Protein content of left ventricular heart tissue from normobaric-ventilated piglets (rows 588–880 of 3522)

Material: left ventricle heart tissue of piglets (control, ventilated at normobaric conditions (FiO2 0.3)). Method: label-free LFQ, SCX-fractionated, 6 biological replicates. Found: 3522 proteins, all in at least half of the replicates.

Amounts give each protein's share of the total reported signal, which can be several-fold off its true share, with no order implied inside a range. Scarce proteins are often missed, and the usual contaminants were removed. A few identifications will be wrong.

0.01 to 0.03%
A0A286ZUV8 (Translation elongation factor IF5A C-terminal domain-containing protein); A0A287AAK1 (deleted); A0A287AD92 (GrpE protein homolog); A0A287AE36 (deleted); A0A287AEV6 (deleted); A0A287ALC1 (deleted); A0A287ALJ6 (Ig-like domain-containing protein); A0A287APB2 (deleted); A0A287APG7 (deleted); A0A287AUT0 (deleted); A0A287B571 (deleted); A0A287B626 (deleted); A0A287BNL5 (Ig-like domain-containing protein).
A0A480M761 (Glutaredoxin-3 (Glutaredoxin-3 isoform 1)); A0A480PP98 (1,4-alpha-glucan branching enzyme (EC 2.4.1.18)); A0A480PPD4 (Eukaryotic translation initiation factor 4H); A0A5G2QW32 (deleted); A0A5G2R2X9 (deleted); ABHD11 (Abhydrolase domain containing 11) [F1RJM8]; ACO1 (Aconitase 1) [A0A287BQT2]; ACSF2 (Acyl-CoA synthetase family member 2) [A0A5G2QGQ5]; ACSS2 (propionate--CoA ligase (EC 6.2.1.17) (Propionate--CoA ligase)) [F1S4Y0]; ADSS1 (Adenylosuccinate synthetase isozyme 1) [A4Z6H0]; AHCY (Adenosylhomocysteinase) [Q710C4]; AKR1A1 (Aldo-keto reductase family 1 member A1) [P50578]; AKR7A2 (Aldo-keto reductase family 7 like (gene/pseudogene)) [A0A5G2R0M9].
ALDH5A1 (Aldehyde dehydrogenase 5 family member A1) [A0A5G2QIN8]; ALDH7A1 (Aldehyde dehydrogenase 7 family member A1) [A0A287ADK3]; ANKS1A (Ankyrin repeat and sterile alpha motif domain containing 1A) [F1RZ13]; ANXA7 (Annexin) [I3LEY2]; APOO (MICOS complex subunit) [K7GPW3]; ART3 (NAD(P)(+)--arginine ADP-ribosyltransferase (EC 2.4.2.31) (Mono(ADP-ribosyl)transferase)) [A0A5K1UHA8]; ATP1A2 (Sodium/potassium-transporting ATPase subunit alpha-2) [D2WKD8]; BDH2 (3-hydroxybutyrate dehydrogenase 2) [A0A286ZSA7]; BOLA3 (BolA family member 3) [A0A5G2RAT5]; BZW2 (Basic leucine zipper and W2 domains 2) [A0A287BQI6]; CA4 (carbonic anhydrase (EC 4.2.1.1)) [F1S1C3]; CALR (Calreticulin) [P28491]; CAP1 (Adenylyl cyclase-associated protein) [F1SMC0].
CAPN2 (Calpain-2 catalytic subunit) [P43367]; CCT2 (T-complex protein 1 subunit beta (CCT-beta)) [F6Q936]; CCT3 (T-complex protein 1 subunit gamma) [Q29068]; CCT4 (T-complex protein 1 subunit delta) [A0A5G2QN54]; CCT6 (T-complex protein 1 subunit zeta) [Q29236]; CCT8 (T-complex protein 1 subunit theta (CCT-theta)) [I3LCA2]; CD47 (Leukocyte surface antigen CD47) [Q9GKE8]; CDC37 (Hsp90 co-chaperone Cdc37 (Hsp90 chaperone protein kinase-targeting subunit) (p50Cdc37)) [Q684M6]; CDC42 (Cell division control protein 42 homolog) [Q007T2]; CDV3 (CDV3 homolog) [I3LUE6]; CFB (Complement factor B) [Q03710]; CHCHD2 (Coiled-coil-helix-coiled-coil-helix domain containing 2) [F1RIU9]; CLPP (ATP-dependent Clp protease proteolytic subunit (EC 3.4.21.92)) [A0A286ZRL1].
CLTB (Clathrin light chain) [A0A287BG47]; CLU (Clusterin) [Q29549]; COL15A1 (Collagen type XV alpha 1 chain) [A0A287AFT5]; COL18A1 (Collagen type XVIII alpha 1 chain) [A0A286ZIL9]; COL1A2 (Collagen type I alpha 2 chain) [F1SFA7]; COL4A2 (Collagen type IV alpha 2 chain) [A0A5G2REY7]; COPS3 (COP9 signalosome subunit 3) [A0A287AZA3]; COQ7 (5-demethoxyubiquinone hydroxylase, mitochondrial (DMQ hydroxylase) (EC 1.14.99.60) (Timing protein clk-1 homolog) (Ubiquinone biosynthesis monooxygenase COQ7)) [A0A5G2QLG0]; COX20 (Cytochrome c oxidase assembly protein COX20, mitochondrial) [A0A287A189]; CP (Ceruloplasmin) [A0A5G2QW05]; CPNE3 (Copine 3) [A0A287A5A7]; CSTB (Cystatin-B) [Q29290]; CTNNA1 (Catenin alpha 1) [F1RGJ2].
CTSC (Dipeptidyl peptidase 1 (EC 3.4.14.1) (Cathepsin C) (Cathepsin J) (Dipeptidyl peptidase I) (Dipeptidyl transferase)) [A0A5G2RBZ2]; DAG1 (Dystroglycan 1) [Q29243]; DBT (Dihydrolipoamide acetyltransferase component of pyruvate dehydrogenase complex (EC 2.3.1.-)) [A0A286ZZ34]; DCTN1 (Dynactin subunit 1) [A0A286ZRC7]; DCTN2 (Dynactin subunit 2) [A0A5G2QD80]; DDAH2 (dimethylargininase (EC 3.5.3.18)) [A0A287A5S7]; DDX39B (Spliceosome RNA helicase DDX39B) [Q29024]; DHDH (Trans-1,2-dihydrobenzene-1,2-diol dehydrogenase) [Q9TV69]; DICER1 (Endoribonuclease Dicer (EC 3.1.26.3)) [A0A286ZR26]; DMAC2L (ATP synthase subunit s, mitochondrial isoform X1 (Distal membrane arm assembly component 2 like)) [A0A286ZRY7]; DNM1L (Dynamin 1 like) [A0A287BMW9]; DUSP3 (Dual specificity protein phosphatase (EC 3.1.3.16) (EC 3.1.3.48)) [A0A480UG54]; DYNC1I2 (Dynein cytoplasmic 1 intermediate chain 2) [F1S087].
ECHDC3 (Enoyl-CoA hydratase domain containing 3) [F1RUP0]; ECI2 (Enoyl-CoA delta isomerase 2) [F1RWZ4]; ECRG4 (ECRG4 augurin) [A0A286ZV96]; EEF1B (Elongation factor 1-beta) [P29412]; EEF1G (Elongation factor 1-gamma) [Q29387]; EFHD2 (EF-hand domain family member D2) [F1SUW3]; EHD1 (EH domain containing 1) [A0A5G2RHH2]; EIF1 (Eukaryotic translation initiation factor 1) [F2Z553]; ELOB (Elongin B) [F1SUG4]; ENDOG (Endonuclease (EC 3.1.30.-)) [F1RR64]; ENO2 (phosphopyruvate hydratase (EC 4.2.1.11) (2-phospho-D-glycerate hydro-lyase)) [A0A287ANH6]; EPB41L3 (Erythrocyte membrane protein band 4.1 like 3) [A0A286ZL32]; EPS15 (Epidermal growth factor receptor pathway substrate 15) [A0A5G2QMQ0].
EWSR1 (EWS RNA binding protein 1) [A0A5G2RG83]; F1RG02 (Ankyrin-3); F1SB38 (deleted); F2Z584 (deleted); FBLN5 (Fibulin-5 (Fibulin-5 isoform X3)) [A0A480ZQ94]; FBN1 (Fibrillin-1) [Q9TV36]; FHIP1B (FHF complex subunit HOOK interacting protein 1B) [A0A5K1VS40]; FHL1 (Four and a half LIM domains 1) [K7GSI9]; FKBP2 (peptidylprolyl isomerase (EC 5.2.1.8)) [A0A287ACX4]; FLCN (Folliculin) [A0A286ZM16]; FN1 (Fibronectin) [F1SS24]; FSCN1 (Fascin) [I3LKF3]; G3BP2 (G3BP stress granule assembly factor 2 (Ras GTPase-activating protein-binding protein 2 isoform X2)) [A0A287AG37].
GALK1 (Galactokinase (Galactokinase 1)) [F1RVY7]; GCSH (Glycine cleavage system H protein) [A0A287BA24]; GDI1 (Rab GDP dissociation inhibitor) [I3L893]; GET3 (Guided entry of tail-anchored proteins factor 3, ATPase) [A0A287AIE6]; GJA1 (Gap junction alpha-1 protein) [Q29101]; GPT (Alanine aminotransferase 1) [P13191]; GSTZ1 (maleylacetoacetate isomerase (EC 5.2.1.2)) [K7GQV5]; H1-0 (H1.0 linker histone (Histone H1.0)) [A0A287BQW3]; HARS1 (Histidine--tRNA ligase, cytoplasmic (EC 6.1.1.21) (Histidyl-tRNA synthetase)) [F1RGD9]; HDHD5 (Haloacid dehalogenase like hydrolase domain containing 5) [A0A5G2QYJ0]; HHATL (Hedgehog acyltransferase like (Protein-cysteine N-palmitoyltransferase HHAT-like protein isoform X1)) [F1SRF0]; HMGCL (hydroxymethylglutaryl-CoA lyase (EC 4.1.3.4)) [I3LIL5]; HNRNPAB (Heterogeneous nuclear ribonucleoprotein A/B isoform b) [F1S420].
HNRNPC (Heterogeneous nuclear ribonucleoprotein C (Heterogeneous nuclear ribonucleoproteins C1/C2 isoform X2)) [A0A287AJY0]; HNRNPD (Heterogeneous nuclear ribonucleoprotein D0 isoform c (Heteroous nuclear ribonucleoprotein D)) [A0A480M1B4]; HNRNPU (Heterogeneous nuclear ribonucleoprotein U) [F1S8L9]; HOMER1 (Homer scaffold protein 1) [A0A5G2RFU4]; HP1BP3 (Heterochromatin protein 1 binding protein 3) [F1SU06]; HPRT1 (Hypoxanthine-guanine phosphoribosyltransferase) [Q45FY6]; HSPA4 (Heat shock 70 kDa protein 4) [A0A287B6J6]; HYI (Putative hydroxypyruvate isomerase (EC 5.3.1.22)) [A0A480XGR1]; I3L816 (deleted); I3LEC2 (deleted); I3LSD3 (60S ribosomal protein L13); IAH1 (Isoamyl acetate-hydrolyzing esterase 1 homolog) [A0A287BPE6]; IARS2 (isoleucine--tRNA ligase (EC 6.1.1.5) (Isoleucyl-tRNA synthetase)) [A0A480QG80].
IDH1 (Isocitrate dehydrogenase) [I3LDC7]; IMPA1 (Inositol monophosphatase 1) [O77591]; IPO5 (Importin 5) [A0A5G2RIC0]; ISG15 (ISG15 ubiquitin like modifier (Ubiquitin-like modifier)) [A0A287AB58]; ISOC1 (Isochorismatase domain containing 1 (Isochorismatase domain-containing protein 1)) [F1RKJ9]; ITGB1 (Integrin beta-1) [Q9GLP0]; ITIH1 (Inter-alpha-trypsin inhibitor heavy chain 1) [A0A287B3S3]; JPT2 (Jupiter microtubule associated homolog 2) [A0A5G2QK57]; Jup (Junction plakoglobin) [Q8WNW3]; KIF20B (Kinesin family member 20B) [A0A287BCF1]; LA-DRB-d (HLA class II histocompatibility antigen, DRB1-4 beta chain isoform X2) [Q31072]; LAMB1 (Laminin subunit beta 1) [F1SAE9]; LANCL1 (LanC like 1) [A0A286ZXU8].
LMNB1 (Lamin B1 (Lamin-B1 isoform 1)) [F1RKM0]; LOC100153899 (Serpin domain-containing protein) [A0A287AVA9]; LOC100520329 (Amine oxidase (EC 1.4.3.-)) [A0A286ZI83]; LOC106504547 (Serpin domain-containing protein) [A0A287AGW0]; LOC106510200 (glutathione transferase (EC 2.5.1.18)) [A0A5G2R4D9]; LRPAP1 (Alpha-2-macroglobulin receptor-associated protein (LDL receptor related protein associated protein 1)) [F1S8M9]; LRPPRC (Leucine rich pentatricopeptide repeat containing (Leucine-rich PPR motif-containing protein, mitochondrial isoform X1)) [I3LIC2]; LTA4H (Leukotriene A(4) hydrolase (LTA-4 hydrolase) (EC 3.3.2.6)) [F1SQR8]; MANF (Mesencephalic astrocyte derived neurotrophic factor) [A0A287A2R1]; MAPK3 (Mitogen-activated protein kinase (EC 2.7.11.24)) [A0A5G2QCY4]; MAVS (Mitochondrial antiviral signaling protein) [A0A5K1V3V4]; MCCC1 (Methylcrotonyl-CoA carboxylase subunit 1) [A0A287BB12]; MFAP4 (Microfibril associated protein 4) [A0A287AB52].
MGST3 (Microsomal glutathione S-transferase 3) [Q2EN77]; MRPL12 (Mitochondrial ribosomal protein L12) [A0A287ARV8]; MRPS26 (Small ribosomal subunit protein mS26 (28S ribosomal protein S26, mitochondrial)) [F1S8A5]; MSRB3 (Peptide-methionine (R)-S-oxide reductase (EC 1.8.4.12)) [A0A5G2QJU8]; MT-ND2 (NADH-ubiquinone oxidoreductase chain 2) [O79875]; MT-ND4 (NADH-ubiquinone oxidoreductase chain 4) [O79881]; MTARC2 (Mitochondrial amidoxime reducing component 2) [P0C2C3]; MTX1 (Metaxin-1) [Q27HK4]; MTX2 (Metaxin-2) [Q2L969]; MYH11 (Myosin-11) [P81271]; MYH13 (Myosin heavy chain 13) [F1SS66]; MYO1C (Myosin IC (Unconventional myosin-Ic isoform X2) (Unconventional myosin-Ic isoform b)) [A0A286ZL61]; NAP1L4 (Nucleosome assembly protein 1 like 4) [A0A287AZH1].
NAXD (ATP-dependent (S)-NAD(P)H-hydrate dehydratase (EC 4.2.1.93) (ATP-dependent NAD(P)HX dehydratase) (Carbohydrate kinase domain-containing protein)) [A0A480VIL3]; NDRG4 (NDRG family member 4 (Protein NDRG4 isoform 2) (Protein NDRG4 isoform X1)) [A0A287BRH1]; NEXN (Nexilin F-actin binding protein) [A0A287B906]; NFU1 (NFU1 iron-sulfur cluster scaffold homolog, mitochondrial) [I3LRW0]; NHLRC2 (NHL repeat containing 2 (NHL repeat-containing protein 2)) [F1S5H7]; NPEPPS (Aminopeptidase (EC 3.4.11.-)) [A0A5G2QES1]; NPM1 (Nucleophosmin) [A0A5G2QKS9]; NUDT19 (Acyl-coenzyme A diphosphatase NUDT19 (Nucleoside diphosphate-linked moiety X motif 19)) [A0A5G2QXK8]; NUTF2 (Nuclear transport factor 2) [A0A287A021]; OAS1 (2'-5'-oligoadenylate synthase 1) [Q29599]; OLA1 (Obg-like ATPase 1) [A0A5G2RHM3]; PANK4 (4'-phosphopantetheine phosphatase (EC 3.1.3.-)) [I3LPY8]; PCBP2 (Poly(rC) binding protein 2) [A0A5G2QDP8].
PCYOX1 (Prenylcysteine oxidase 1) [I3L9F5]; PDCD5 (Programmed cell death 5) [A0A5G2QWP1]; PDCD6IP (Programmed cell death 6 interacting protein) [A0A287A5B4]; PDIA4 (Protein disulfide-isomerase (EC 5.3.4.1)) [F1SAD9]; PEA15 (Astrocytic phosphoprotein PEA-15 (15 kDa phosphoprotein enriched in astrocytes)) [A0A287AGA5]; PFDN2 (Prefoldin subunit 2) [F1S192]; PGD (6-phosphogluconate dehydrogenase, decarboxylating) [P14332]; PMAP37/PMAP36 (Prophenin-2) [P51525]; PODN (Sterol carrier protein 2) [F1S762]; POPDC1 (Popeye domain-containing protein 1) [B8Q0B2]; PPIB (Peptidyl-prolyl cis-trans isomerase (PPIase) (EC 5.2.1.8)) [A0A286ZKG9]; PPM1E (Protein phosphatase 1E (Protein phosphatase, Mg2+/Mn2+ dependent 1E)) [I3LNY3]; PPP1CB (Serine/threonine-protein phosphatase PP1-beta catalytic subunit) [P61292].
PPP1R2 (Protein phosphatase inhibitor 2) [A0A287AX77]; PPP1R7 (Protein phosphatase 1 regulatory subunit 7) [A0A5G2QZP5]; PRELP (Prolargin (Proline and arginine rich end leucine rich repeat protein)) [F1S6B4]; PREP (Prolyl endopeptidase) [P23687]; PRORP (ribonuclease P (EC 3.1.26.5)) [A0A287AVI5]; PSMA3 (Proteasome subunit alpha type) [A0A5G2R2Y1]; PSMA5 (Proteasome subunit alpha type) [F2Z5K2]; PSMA7 (Proteasome subunit alpha type) [A0A287AT18]; PSMB4 (Proteasome subunit beta type-4) [Q29384]; PSMC2 (Proteasome 26S subunit, ATPase 2) [A0A287A359]; PSMD4 (26S proteasome non-ATPase regulatory subunit 4) [A0A288CG47]; PSMD8 (26S proteasome non-ATPase regulatory subunit 8) [A0A287B5Q7]; PTGES2 (Prostaglandin E synthase 2 (EC 5.3.99.3) (Microsomal prostaglandin E synthase 2)) [F1RRY6].
PTGES3 (Prostaglandin E synthase 3 (cPGES) (EC 5.3.99.3) (Cytosolic prostaglandin E2 synthase)) [F1SL99]; PTGR2 (Prostaglandin reductase 2 (EC 1.3.1.48) (15-oxoprostaglandin 13-reductase)) [F1S3H7]; PTGR3 (Prostaglandin reductase 3 (Prostaglandin reductase 3 isoform 1) (Prostaglandin reductase 3 isoform X1)) [A0A287A6F5]; PYGL (Alpha-1,4 glucan phosphorylase (EC 2.4.1.1)) [A0A5G2RC42]; RAB10 (RAB10, member RAS onco family) [A0A5G2RJU1]; RAB6A (RAB6A, member RAS onco family) [A0A5G2QQ57]; RAC1 (Rac family small GTPase 1) [A0A287B4G4]; RACK1 (Small ribosomal subunit protein RACK1) [P63246]; RANBP1 (RAN binding protein 1) [A0A5G2QF65]; RAP1B (small monomeric GTPase (EC 3.6.5.2)) [A0A286ZVJ2]; RCSD1 (RCSD domain containing 1) [F1S269]; RIDA (2-iminobutanoate/2-iminopropanoate deaminase (EC 3.5.99.10) (Translation inhibitor L-PSP ribonuclease)) [A0A286ZNH3]; RIMOC1 (RAB7A interacting MON1-CCZ1 complex subunit 1 (UPF0600 protein C5orf51)) [A0A287A4F4].
RMDN1 (Regulator of microtubule dynamics 1) [A0A286ZK35]; RPL12 (Large ribosomal subunit protein uL11 (60S ribosomal protein L12)) [A0A287AJH8]; RPL15 (Large ribosomal subunit protein eL15) [P79324]; RPL27 (Large ribosomal subunit protein eL27) [A1XQU5]; RPL30 (Large ribosomal subunit protein eL30 (60S ribosomal protein L30)) [F2Z554]; RPL4 (Large ribosomal subunit protein uL4 (60S ribosomal protein L4)) [A0A5G2R2A7]; RPL6 (Large ribosomal subunit protein eL6) [Q2YGT9]; RPLP0 (Large ribosomal subunit protein uL10) [Q29214]; RPS10 (Ribosomal protein S10) [F1RZ28]; RPS15A (Small ribosomal subunit protein uS8 (40S ribosomal protein S15a)) [A0A287ADE6]; RPS16 (Small ribosomal subunit protein uS9) [Q29201]; RPS18 (Small ribosomal subunit protein uS13) [P62272]; RPS2 (Small ribosomal subunit protein uS5 (40S ribosomal protein S2)) [I3LJ87].
RPS26 (Small ribosomal subunit protein eS26) [P49171]; RPS3 (Small ribosomal subunit protein uS3) [Q0Z8U2]; RPS3A (Small ribosomal subunit protein eS1) [F2Z5C7]; RPS4X (40S ribosomal protein S4) [A0A287B771]; RPS6 (40S ribosomal protein S6) [F2Z5Q6]; RPS7 (40S ribosomal protein S7) [I3L5B2]; RPS9 (Small ribosomal subunit protein uS4) [Q29197]; RPSA (Small ribosomal subunit protein uS2) [Q4GWZ2]; RRAS (RAS related) [F1RHW4]; RSU1 (Ras suppressor protein 1 (Ras suppressor protein 1 isoform 1)) [F1RW98]; RTN4 (Reticulon) [A0A287B5Q4]; RYR2 (Ryanodine receptor 2) [A0A5G2R1W3]; S100A10 (Protein S100-A10) [P04163].
SELENBP1 (Methanethiol oxidase (MTO) (EC 1.8.3.4) (Selenium-binding protein 1)) [A0A5G2R8J3]; SERBP1 (SERPINE1 mRNA binding protein 1) [A0A5G2QNW1]; SERPINF2 (Serpin family F member 2) [A0A5G2RFF8]; SET (SET nuclear proto-oncogene) [F1RR69]; SIRT5 (NAD-dependent protein deacylase sirtuin-5, mitochondrial (EC 2.3.1.-) (Regulatory protein SIR2 homolog 5) (SIR2-like protein 5)) [A0A287AF07]; SLA-DRA1 (MHC class II antigen (MHC class II histocompatibility antigen SLA-DRA) (Major histocompatibility complex, class II, DR alpha)) [Q85ZW4]; SLC25A20 (Mitochondrial carnitine/acylcarnitine carrier protein (Solute carrier family 25 member 20)) [F1SKK1]; SLC45A2 (Solute carrier family 45 member 2) [F1SP14]; SMIM20 (Small integral membrane protein 20) [A0A5G2QXM2]; SMTN (Smoothelin) [A0A5G2QQ45]; SPTB (Spectrin beta chain) [F1SA60]; SRSF2 (Serine/arginine-rich splicing factor 2) [Q06A98]; STAT1 (Signal transducer and activator of transcription 1) [Q764M5].
STMN1 (Stathmin) [Q6DUB7]; SUGT1 (SGT1 homolog, MIS12 kinetochore complex assembly cochaperone) [A0A286ZQC1]; SYNPO (Synaptopodin) [A0A5G2R260]; SYNPO2 (Synaptopodin 2) [F1S156]; TALDO1 (Transaldolase) [Q29593]; TAX1BP3 (Tax1 binding protein 3) [F1RHE3]; TBCA (Tubulin-specific chaperone A) [F1S2G3]; TCP1 (T-complex protein 1 subunit alpha (CCT-alpha)) [A0A287AJY2]; TKT (Transketolase) [A0A5G2QNL3]; TLN2 (Talin 2) [A0A287B272]; TNS1 (Tensin 1) [A0A5G2QNI3]; TOMM22 (Mitochondrial import receptor subunit TOM22 homolog (Translocase of outer membrane 22 kDa subunit homolog)) [F1SLC2]; TOMM70 (Mitochondrial import receptor subunit TOM70 (Translocase of outer mitochondrial membrane 70)) [A0A480UKD4].
TRAP1 (TNF receptor associated protein 1) [F1RK45]; TUBA4A (Tubulin alpha chain) [F2Z5S8]; TXLNB (Taxilin beta) [A0A287A996]; TXN2 (Thioredoxin 2) [A0A5G2QPU1]; TXNDC17 (Thioredoxin domain-containing protein 17) [A0A286ZZM7]; UBAC1 (UBA domain containing 1) [A0A286ZMV3]; UBE2D2 (Ubiquitin-conjugating enzyme E2 D2) [Q06AA9]; UBE2L3 (Ubiquitin-conjugating enzyme E2L 3) [B8Y648]; UBE2M (Ubiquitin conjugating enzyme E2 M) [A0A287BNE4]; UBE2V2 (Ubiquitin conjugating enzyme E2 V2) [A0A5G2R6G7]; UBQLN1 (Ubiquilin 1 (Ubiquilin-1 isoform 2)) [A0A287B231]; UBQLN2 (Ubiquilin 2) [A0A286ZWA5]; UCHL3 (Ubiquitin carboxyl-terminal hydrolase (EC 3.4.19.12)) [F1RHF0].
UFM1 (Ubiquitin-fold modifier 1) [M3UZ42]; UGP2 (UTP--glucose-1-phosphate uridylyltransferase) [P79303]; USP5 (Ubiquitin carboxyl-terminal hydrolase (EC 3.4.19.12)) [A0A5G2Q6L8]; USP7 (Ubiquitin carboxyl-terminal hydrolase 7 (EC 3.4.19.12) (Ubiquitin thioesterase 7) (Ubiquitin-specific-processing protease 7)) [F1RKZ6]; VAMP3 (Vesicle associated membrane protein 3) [A0A287BEC7]; VBP1 (VHL binding protein 1) [A0A5G2QMU1]; ZNF142 (C2H2-type domain-containing protein) [F1SRY7].